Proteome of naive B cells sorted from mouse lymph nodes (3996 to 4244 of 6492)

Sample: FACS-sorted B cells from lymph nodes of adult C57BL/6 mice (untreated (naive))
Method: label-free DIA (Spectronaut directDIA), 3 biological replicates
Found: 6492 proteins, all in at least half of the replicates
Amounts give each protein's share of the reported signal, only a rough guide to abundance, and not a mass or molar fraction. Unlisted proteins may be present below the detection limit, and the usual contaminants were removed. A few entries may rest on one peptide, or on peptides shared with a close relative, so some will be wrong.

| rank | gene | description | abundance (ppm) | seen in |
| --- | --- | --- | --- | --- |
| 3996 | Ubqln4 | Ubiquilin-4 | 8.9 | 3/3 |
| 3997 | Gatb | Glutamyl-tRNA(Gln) amidotransferase subunit B, mitochondrial | 8.9 | 3/3 |
| 3998 | Vps13a | Intermembrane lipid transfer protein VPS13A | 8.9 | 3/3 |
| 3999 | Fbxl8 | F-box/LRR-repeat protein 8 | 8.9 | 3/3 |
| 4000 | Q922M7 | Ashwin | 8.9 | 3/3 |
| 4001 | Adap1 | E9ArfGAP with dual PH domains 1 | 8.9 | 3/3 |
| 4002 | Nudcd2 | NudC domain-containing protein 2 | 8.9 | 3/3 |
| 4003 | Irgq | Immunity-related GTPase family Q protein | 8.9 | 3/3 |
| 4004 | Smarcad1 | SWI/SNF-related matrix-associated actin-dependent regulator of chromatin subfamily A containing DEAD/H box 1 | 8.9 | 3/3 |
| 4005 | Letmd1 | LETM1 domain-containing protein 1 | 8.9 | 3/3 |
| 4006 | Ndufaf7 | Protein arginine methyltransferase NDUFAF7, mitochondrial | 8.8 | 3/3 |
| 4007 | Sgsh | Q3N-sulfoglucosamine sulfohydrolase | 8.8 | 3/3 |
| 4008 | Selenbp1 | Methanethiol oxidase | 8.8 | 3/3 |
| 4009 | Atr | Serine/threonine-protein kinase ATR | 8.8 | 3/3 |
| 4010 | Ppp4r3b | Serine/threonine-protein phosphatase 4 regulatory subunit 3B | 8.8 | 3/3 |
| 4011 | Sdhd | Succinate dehydrogenase [ubiquinone] cytochrome b small subunit, mitochondrial | 8.8 | 3/3 |
| 4012 | Tent4b | Terminal nucleotidyltransferase 4B | 8.8 | 3/3 |
| 4013 | Dhx40 | Probable ATP-dependent RNA helicase DHX40 | 8.8 | 3/3 |
| 4014 | Trappc9 | Trafficking protein particle complex subunit 9 | 8.8 | 3/3 |
| 4015 | Csnk1d | Casein kinase I isoform delta | 8.8 | 3/3 |
| 4016 | Pex14 | Peroxisomal membrane protein PEX14 | 8.8 | 3/3 |
| 4017 | Abt1 | Activator of basal transcription 1 | 8.8 | 3/3 |
| 4018 | Kxd1 | KxDL motif-containing protein 1 | 8.8 | 3/3 |
| 4019 | Dop1b | Protein DOP1B | 8.8 | 3/3 |
| 4020 | Spen | Msx2-interacting protein | 8.8 | 3/3 |
| 4021 | Dynlt1 | Dynein light chain Tctex-type 1 | 8.8 | 3/3 |
| 4022 | Abhd16a | Phosphatidylserine lipase ABHD16A | 8.8 | 3/3 |
| 4023 | Sirt1 | NAD-dependent protein deacetylase sirtuin-1 | 8.8 | 3/3 |
| 4024 | Stard10 | START domain-containing protein 10 | 8.8 | 3/3 |
| 4025 | Mrps28 | Small ribosomal subunit protein bS1m | 8.8 | 3/3 |
| 4026 | Tcp11l2 | T-complex protein 11-like protein 2 | 8.8 | 3/3 |
| 4027 | Nemp1 | Nuclear envelope integral membrane protein 1 | 8.7 | 3/3 |
| 4028 | Gpaa1 | GPI-anchor transamidase component GPAA1 | 8.7 | 3/3 |
| 4029 | Esf1 | ESF1 homolog | 8.7 | 3/3 |
| 4030 | Tmem160 | Transmembrane protein 160 | 8.7 | 3/3 |
| 4031 | Mrpl2 | Large ribosomal subunit protein uL2m | 8.7 | 3/3 |
| 4032 | Cyp20a1 | Cytochrome P450 20A1 | 8.7 | 3/3 |
| 4033 | Timm29 | Mitochondrial import inner membrane translocase subunit Tim29 | 8.7 | 3/3 |
| 4034 | Ano6 | Anoctamin-6 | 8.7 | 3/3 |
| 4035 | Gpn1 | GPN-loop GTPase 1 | 8.7 | 3/3 |
| 4036 | Map4k4 | Mitogen-activated protein kinase kinase kinase kinase 4 | 8.7 | 3/3 |
| 4037 | Zfx | Zinc finger X-chromosomal protein | 8.7 | 3/3 |
| 4038 | Rpe | Ribulose-phosphate 3-epimerase | 8.6 | 3/3 |
| 4039 | Tbce | Tubulin-specific chaperone E | 8.6 | 3/3 |
| 4040 | Gemin4 | Q3Gem-associated protein 4 | 8.6 | 3/3 |
| 4041 | Entpd5 | Ectonucleoside triphosphate diphosphohydrolase 5 | 8.6 | 3/3 |
| 4042 | Hgh1 | Protein HGH1 homolog | 8.6 | 3/3 |
| 4043 | Emsy | BRCA2-interacting transcriptional repressor EMSY | 8.6 | 3/3 |
| 4044 | Ptcd2 | Pentatricopeptide repeat-containing protein 2, mitochondrial | 8.6 | 3/3 |
| 4045 | Cep57 | Centrosomal protein of 57 kDa | 8.6 | 3/3 |
| 4046 | Slc25a19 | Mitochondrial thiamine pyrophosphate carrier | 8.6 | 3/3 |
| 4047 | Mphosph6 | M-phase phosphoprotein 6 | 8.6 | 3/3 |
| 4048 | Git1 | ARF GTPase-activating protein GIT1 | 8.6 | 3/3 |
| 4049 | Hira | Protein HIRA | 8.6 | 3/3 |
| 4050 | Ncdn | Neurochondrin | 8.6 | 3/3 |
| 4051 | Tmem30a | Cell cycle control protein 50A | 8.6 | 3/3 |
| 4052 | Pan2 | PAN2-PAN3 deadenylation complex catalytic subunit Pan2 | 8.6 | 3/3 |
| 4053 | Nktr | NK-tumor recognition protein | 8.6 | 3/3 |
| 4054 | Tbc1d10a | TBC1 domain family member 10A | 8.5 | 3/3 |
| 4055 | Cog6 | Conserved oligomeric Golgi complex subunit 6 | 8.5 | 3/3 |
| 4056 | Atp5pf | ATP synthase peripheral stalk subunit F6, mitochondrial | 8.5 | 3/3 |
| 4057 | Cwc25 | Pre-mRNA-splicing factor CWC25 homolog | 8.5 | 3/3 |
| 4058 | Noc3l | Nucleolar complex protein 3 homolog | 8.5 | 3/3 |
| 4059 | Ccnl2 | Cyclin-L2 | 8.5 | 3/3 |
| 4060 | Bpifa2 | BPI fold-containing family A member 2 | 8.5 | 2/3 |
| 4061 | Nqo2 | Ribosyldihydronicotinamide dehydrogenase [quinone] | 8.5 | 3/3 |
| 4062 | Kin | DNA/RNA-binding protein KIN17 | 8.5 | 3/3 |
| 4063 | Gsto1 | Glutathione S-transferase omega-1 | 8.5 | 3/3 |
| 4064 | Lars2 | Probable leucine--tRNA ligase, mitochondrial | 8.5 | 3/3 |
| 4065 | Opa3 | Optic atrophy 3 protein homolog | 8.5 | 3/3 |
| 4066 | Faah | Fatty-acid amide hydrolase 1 | 8.5 | 3/3 |
| 4067 | Coq9 | Ubiquinone biosynthesis protein COQ9, mitochondrial | 8.5 | 3/3 |
| 4068 | Psmg3 | Proteasome assembly chaperone 3 | 8.5 | 3/3 |
| 4069 | Macrod1 | ADP-ribose glycohydrolase MACROD1 | 8.5 | 3/3 |
| 4070 | Krit1 | Krev interaction trapped protein 1 | 8.5 | 3/3 |
| 4071 | Ifit1 | Antiviral innate immune response effector IFIT1 | 8.5 | 3/3 |
| 4072 | Ovca2 | Esterase OVCA2 | 8.5 | 3/3 |
| 4073 | Ipo8 | Importin-8 | 8.5 | 3/3 |
| 4074 | Mrpl40 | Large ribosomal subunit protein mL40 | 8.5 | 3/3 |
| 4075 | Nudt18 | 8-oxo-dGDP phosphatase NUDT18 | 8.5 | 3/3 |
| 4076 | Cd200 | OX-2 membrane glycoprotein | 8.5 | 3/3 |
| 4077 | Ssr3 | Translocon-associated protein subunit gamma | 8.4 | 3/3 |
| 4078 | Poll | DNA polymerase lambda | 8.4 | 3/3 |
| 4079 | Ddah2 | Putative hydrolase DDAH2 | 8.4 | 3/3 |
| 4080 | Rbm45 | RNA-binding protein 45 | 8.4 | 3/3 |
| 4081 | Wdr48 | WD repeat-containing protein 48 | 8.4 | 3/3 |
| 4082 | Tmem126a | Transmembrane protein 126A | 8.4 | 3/3 |
| 4083 | Ap3s2 | AP-3 complex subunit sigma-2 | 8.4 | 3/3 |
| 4084 | Mrps26 | Small ribosomal subunit protein mS26 | 8.4 | 3/3 |
| 4085 | Mrps15 | Small ribosomal subunit protein uS15m | 8.4 | 3/3 |
| 4086 | Man2b2 | Epididymis-specific alpha-mannosidase | 8.4 | 3/3 |
| 4087 | Thumpd2 | U6 snRNA (guanine-N(2))-methyltransferase THUMPD2 | 8.4 | 3/3 |
| 4088 | Pdcd2 | Programmed cell death protein 2 | 8.4 | 3/3 |
| 4089 | Arl14ep | ARL14 effector protein | 8.4 | 3/3 |
| 4090 | Tuba1c | Tubulin alpha-1C chain | 8.4 | 3/3 |
| 4091 | Mrpl28 | Large ribosomal subunit protein bL28m | 8.4 | 3/3 |
| 4092 | Rpusd2 | Pseudouridylate synthase RPUSD2 | 8.4 | 3/3 |
| 4093 | Rchy1 | RING finger and CHY zinc finger domain-containing protein 1 | 8.3 | 3/3 |
| 4094 | Ssh2 | Protein phosphatase Slingshot homolog 2 | 8.3 | 3/3 |
| 4095 | Ulk3 | Serine/threonine-protein kinase ULK3 | 8.3 | 3/3 |
| 4096 | Mfsd10 | Major facilitator superfamily domain-containing protein 10 | 8.3 | 3/3 |
| 4097 | Tpk1 | Thiamine pyrophosphokinase 1 | 8.3 | 3/3 |
| 4098 | Rad9a | Cell cycle checkpoint control protein RAD9A | 8.3 | 3/3 |
| 4099 | Mrpl49 | Large ribosomal subunit protein mL49 | 8.3 | 3/3 |
| 4100 | Bloc1s4 | Biogenesis of lysosome-related organelles complex 1 subunit 4 | 8.3 | 3/3 |
| 4101 | Fhip2a | FHF complex subunit HOOK interacting protein 2A | 8.3 | 3/3 |
| 4102 | Atp11c | Phospholipid-transporting ATPase 11C | 8.3 | 3/3 |
| 4103 | Adam17 | Disintegrin and metalloproteinase domain-containing protein 17 | 8.3 | 3/3 |
| 4104 | Gemin2 | Gem-associated protein 2 | 8.3 | 3/3 |
| 4105 | Gba2 | Non-lysosomal glucosylceramidase | 8.2 | 3/3 |
| 4106 | Bckdha | 2-oxoisovalerate dehydrogenase subunit alpha, mitochondrial | 8.2 | 3/3 |
| 4107 | Glul | Glutamine synthetase | 8.2 | 3/3 |
| 4108 | Cert1 | Ceramide transfer protein | 8.2 | 3/3 |
| 4109 | Myadm | Myeloid-associated differentiation marker | 8.2 | 3/3 |
| 4110 | Commd1 | COMM domain-containing protein 1 | 8.2 | 3/3 |
| 4111 | Mnat1 | CDK-activating kinase assembly factor MAT1 | 8.2 | 3/3 |
| 4112 | Actn1 | Alpha-actinin-1 | 8.2 | 3/3 |
| 4113 | Nab2 | NGFI-A-binding protein 2 | 8.2 | 3/3 |
| 4114 | Cog3 | Conserved oligomeric Golgi complex subunit 3 | 8.2 | 3/3 |
| 4115 | Eif2ak2 | Interferon-induced, double-stranded RNA-activated protein kinase | 8.2 | 3/3 |
| 4116 | Get4 | Golgi to ER traffic protein 4 homolog | 8.1 | 3/3 |
| 4117 | Poc1b | POC1 centriolar protein homolog B | 8.1 | 3/3 |
| 4118 | Taf7 | Transcription initiation factor TFIID subunit 7 | 8.1 | 3/3 |
| 4119 | Bdh1 | D-beta-hydroxybutyrate dehydrogenase, mitochondrial | 8.1 | 3/3 |
| 4120 | Fibp | Acidic fibroblast growth factor intracellular-binding protein | 8.1 | 3/3 |
| 4121 | Ttc39b | Tetratricopeptide repeat protein 39B | 8.1 | 3/3 |
| 4122 | Eif2ak4 | eIF-2-alpha kinase GCN2 | 8.1 | 3/3 |
| 4123 | Tmem254 | Transmembrane protein 254 | 8.1 | 3/3 |
| 4124 | Atp2c1 | Calcium-transporting ATPase type 2C member 1 | 8.1 | 3/3 |
| 4125 | Praf2 | PRA1 family protein 2 | 8.1 | 3/3 |
| 4126 | Tfb1m | Dimethyladenosine transferase 1, mitochondrial | 8.1 | 3/3 |
| 4127 | Uvssa | UV-stimulated scaffold protein A | 8.1 | 3/3 |
| 4128 | Cnot7 | CCR4-NOT transcription complex subunit 7 | 8.1 | 3/3 |
| 4129 | Spast | Spastin | 8.1 | 3/3 |
| 4130 | Fahd2a | Oxaloacetate tautomerase Fahd2a, mitochondrial | 8.1 | 3/3 |
| 4131 | Tespa1 | Protein TESPA1 | 8.1 | 3/3 |
| 4132 | Sphk2 | Sphingosine kinase 2 | 8.1 | 3/3 |
| 4133 | Spout1 | 28S rRNA (uridine-N(3))-methyltransferase | 8.1 | 3/3 |
| 4134 | Nedd4l | E3 ubiquitin-protein ligase NEDD4-like | 8.1 | 3/3 |
| 4135 | Aamdc | Mth938 domain-containing protein | 8.1 | 3/3 |
| 4136 | Atp1b1 | Sodium/potassium-transporting ATPase subunit beta-1 | 8.1 | 3/3 |
| 4137 | Pdzd8 | PDZ domain-containing protein 8 | 8.1 | 3/3 |
| 4138 | Ppm1m | Protein phosphatase 1M | 8 | 3/3 |
| 4139 | G6pc3 | Glucose-6-phosphatase 3 | 8 | 3/3 |
| 4140 | Chmp2b | Charged multivesicular body protein 2b | 8 | 3/3 |
| 4141 | Crocc2 | Ciliary rootlet coiled-coil protein 2 | 8 | 3/3 |
| 4142 | Hspbap1 | HSPB1-associated protein 1 | 8 | 3/3 |
| 4143 | Elp6 | Elongator complex protein 6 | 8 | 3/3 |
| 4144 | Cbx8 | Chromobox protein homolog 8 | 8 | 3/3 |
| 4145 | Dxo | Decapping and exoribonuclease protein | 8 | 3/3 |
| 4146 | Ccdc51 | Mitochondrial potassium channel | 8 | 3/3 |
| 4147 | Cst3 | Cystatin-C | 8 | 3/3 |
| 4148 | Golph3l | Golgi phosphoprotein 3-like | 8 | 3/3 |
| 4149 | Mrpl18 | Large ribosomal subunit protein uL18m | 7.9 | 3/3 |
| 4150 | Tubgcp4 | Gamma-tubulin complex component 4 | 7.9 | 3/3 |
| 4151 | Npc1 | NPC intracellular cholesterol transporter 1 | 7.9 | 3/3 |
| 4152 | P01723 | Ig lambda-1 chain V region | 7.9 | 3/3 |
| 4153 | Armh3 | Armadillo-like helical domain-containing protein 3 | 7.9 | 3/3 |
| 4154 | Vkorc1l1 | Vitamin K epoxide reductase complex subunit 1-like protein 1 | 7.9 | 3/3 |
| 4155 | P2rx4 | P2X purinoceptor 4 | 7.9 | 3/3 |
| 4156 | Bid | BH3-interacting domain death agonist | 7.9 | 3/3 |
| 4157 | Tyk2 | Non-receptor tyrosine-protein kinase TYK2 | 7.9 | 3/3 |
| 4158 | Dpp8 | Dipeptidyl peptidase 8 | 7.9 | 3/3 |
| 4159 | Kansl3 | KAT8 regulatory NSL complex subunit 3 | 7.9 | 3/3 |
| 4160 | Nanp | N-acylneuraminate-9-phosphatase | 7.8 | 3/3 |
| 4161 | Crtc3 | CREB-regulated transcription coactivator 3 | 7.8 | 3/3 |
| 4162 | Chrac1 | Chromatin accessibility complex protein 1 | 7.8 | 3/3 |
| 4163 | Sgpp1 | Sphingosine-1-phosphate phosphatase 1 | 7.8 | 3/3 |
| 4164 | Abitram | Protein Abitram | 7.8 | 3/3 |
| 4165 | Taok1 | Serine/threonine-protein kinase TAO1 | 7.8 | 3/3 |
| 4166 | Cdc42se2 | CDC42 small effector protein 2 | 7.8 | 3/3 |
| 4167 | Slc25a13 | Electrogenic aspartate/glutamate antiporter SLC25A13, mitochondrial | 7.8 | 3/3 |
| 4168 | Nom1 | Nucleolar MIF4G domain-containing protein 1 | 7.8 | 3/3 |
| 4169 | Naa30 | N-alpha-acetyltransferase 30 | 7.8 | 3/3 |
| 4170 | Ubap2 | Ubiquitin-associated protein 2 | 7.8 | 3/3 |
| 4171 | Tmf1 | TATA element modulatory factor | 7.8 | 3/3 |
| 4172 | Brd7 | Bromodomain-containing protein 7 | 7.8 | 3/3 |
| 4173 | Ndufaf2 | NADH dehydrogenase [ubiquinone] 1 alpha subcomplex assembly factor 2 | 7.8 | 3/3 |
| 4174 | Rpp38 | Ribonuclease P protein subunit p38 | 7.8 | 3/3 |
| 4175 | Ints12 | Integrator complex subunit 12 | 7.8 | 3/3 |
| 4176 | Dnajb4 | DnaJ homolog subfamily B member 4 | 7.8 | 3/3 |
| 4177 | Zmym4 | Zinc finger MYM-type protein 4 | 7.8 | 3/3 |
| 4178 | Dync1li2 | Cytoplasmic dynein 1 light intermediate chain 2 | 7.8 | 3/3 |
| 4179 | Dapp1 | Dual adapter for phosphotyrosine and 3-phosphotyrosine and 3-phosphoinositide | 7.7 | 3/3 |
| 4180 | L2hgdh | L-2-hydroxyglutarate dehydrogenase, mitochondrial | 7.7 | 3/3 |
| 4181 | Lyrm4 | LYR motif-containing protein 4 | 7.7 | 3/3 |
| 4182 | Smg9 | Nonsense-mediated mRNA decay factor SMG9 | 7.7 | 3/3 |
| 4183 | Prmt3 | Protein arginine N-methyltransferase 3 | 7.7 | 3/3 |
| 4184 | Erlin1 | Erlin-1 | 7.7 | 3/3 |
| 4185 | Rbl2 | Retinoblastoma-like protein 2 | 7.7 | 3/3 |
| 4186 | Ampd2 | AMP deaminase 2 | 7.7 | 3/3 |
| 4187 | Sccpdh | Saccharopine dehydrogenase-like oxidoreductase | 7.7 | 3/3 |
| 4188 | Dcun1d5 | DCN1-like protein 5 | 7.7 | 3/3 |
| 4189 | Ppp1r12c | Protein phosphatase 1 regulatory subunit 12C | 7.7 | 3/3 |
| 4190 | Khdc4 | KH homology domain-containing protein 4 | 7.7 | 3/3 |
| 4191 | C1d | Nuclear nucleic acid-binding protein C1D | 7.7 | 3/3 |
| 4192 | Fcsk | L-fucose kinase | 7.7 | 3/3 |
| 4193 | Dcaf11 | DDB1- and CUL4-associated factor 11 | 7.7 | 3/3 |
| 4194 | Tmed8 | Protein TMED8 | 7.7 | 3/3 |
| 4195 | Comtd1 | Catechol O-methyltransferase domain-containing protein 1 | 7.7 | 3/3 |
| 4196 | Hsd11b1 | 11-beta-hydroxysteroid dehydrogenase 1 | 7.7 | 3/3 |
| 4197 | Ddx59 | Probable ATP-dependent RNA helicase DDX59 | 7.6 | 3/3 |
| 4198 | Gtf2h4 | General transcription factor IIH subunit 4 | 7.6 | 3/3 |
| 4199 | Vps72 | Vacuolar protein sorting-associated protein 72 homolog | 7.6 | 3/3 |
| 4200 | Phrf1 | PHD and RING finger domain-containing protein 1 | 7.6 | 3/3 |
| 4201 | Gtf2e2 | General transcription factor IIE subunit 2 | 7.6 | 3/3 |
| 4202 | Cenpv | Centromere protein V | 7.6 | 3/3 |
| 4203 | Pias4 | E3 SUMO-protein ligase PIAS4 | 7.6 | 3/3 |
| 4204 | Tsr2 | Pre-rRNA-processing protein TSR2 homolog | 7.6 | 3/3 |
| 4205 | Kdm2b | Lysine-specific demethylase 2B | 7.6 | 3/3 |
| 4206 | Mgmt | Methylated-DNA--protein-cysteine methyltransferase | 7.6 | 3/3 |
| 4207 | Pou2f1 | POU domain, class 2, transcription factor 1 | 7.6 | 3/3 |
| 4208 | Itpkb | B2Kinase | 7.6 | 3/3 |
| 4209 | Vps37b | Vacuolar protein sorting-associated protein 37B | 7.6 | 3/3 |
| 4210 | Ythdf1 | YTH domain-containing family protein 1 | 7.6 | 3/3 |
| 4211 | Enoph1 | Enolase-phosphatase E1 | 7.6 | 3/3 |
| 4212 | Cracdl | E9Q3Capping protein inhibiting regulator of actin like | 7.6 | 3/3 |
| 4213 | Mon1b | Vacuolar fusion protein MON1 homolog B | 7.5 | 3/3 |
| 4214 | Parl | Presenilin-associated rhomboid-like protein, mitochondrial | 7.5 | 3/3 |
| 4215 | Serpinb6 | Serpin B6 | 7.5 | 3/3 |
| 4216 | Setd3 | Actin-histidine N-methyltransferase | 7.5 | 3/3 |
| 4217 | Card19 | Caspase recruitment domain-containing protein 19 | 7.5 | 3/3 |
| 4218 | Dicer1 | Endoribonuclease Dicer | 7.5 | 3/3 |
| 4219 | Tsen34 | tRNA-splicing endonuclease subunit Sen34 | 7.5 | 3/3 |
| 4220 | Slirp | SRA stem-loop-interacting RNA-binding protein, mitochondrial | 7.5 | 3/3 |
| 4221 | Q8K039 | Uncharacterized protein KIAA1143 homolog | 7.5 | 3/3 |
| 4222 | Ints15 | Integrator complex subunit 15 | 7.5 | 3/3 |
| 4223 | Nme7 | Nucleoside diphosphate kinase homolog 7 | 7.5 | 3/3 |
| 4224 | Ppm1d | Protein phosphatase 1D | 7.5 | 3/3 |
| 4225 | Paxx | Protein PAXX | 7.4 | 3/3 |
| 4226 | Pls3 | Plastin-3 | 7.4 | 2/3 |
| 4227 | Acadsb | Short/branched chain specific acyl-CoA dehydrogenase, mitochondrial | 7.4 | 3/3 |
| 4228 | Glyctk | Glycerate kinase | 7.4 | 3/3 |
| 4229 | Adck1 | AarF domain-containing protein kinase 1 | 7.4 | 3/3 |
| 4230 | Cetn3 | Centrin-3 | 7.4 | 3/3 |
| 4231 | Rimoc1 | RAB7A-interacting MON1-CCZ1 complex subunit 1 | 7.4 | 3/3 |
| 4232 | Pold4 | DNA polymerase delta subunit 4 | 7.4 | 3/3 |
| 4233 | Epc1 | Enhancer of polycomb homolog 1 | 7.4 | 3/3 |
| 4234 | Brap | BRCA1-associated protein | 7.4 | 3/3 |
| 4235 | Maea | E3 ubiquitin-protein transferase MAEA | 7.4 | 3/3 |
| 4236 | Wdr89 | WD repeat-containing protein 89 | 7.4 | 3/3 |
| 4237 | Haus5 | HAUS augmin-like complex subunit 5 | 7.4 | 3/3 |
| 4238 | Rfxap | Regulatory factor X-associated protein | 7.4 | 3/3 |
| 4239 | Ap5z1 | AP-5 complex subunit zeta-1 | 7.4 | 3/3 |
| 4240 | Hps5 | BLOC-2 complex member HPS5 | 7.4 | 3/3 |
| 4241 | Zftraf1 | Zinc finger TRAF-type-containing protein 1 | 7.3 | 3/3 |
| 4242 | Tsc1 | Hamartin | 7.3 | 3/3 |
| 4243 | Carnmt1 | Carnosine N-methyltransferase | 7.3 | 3/3 |
| 4244 | Tmco1 | Calcium load-activated calcium channel | 7.3 | 3/3 |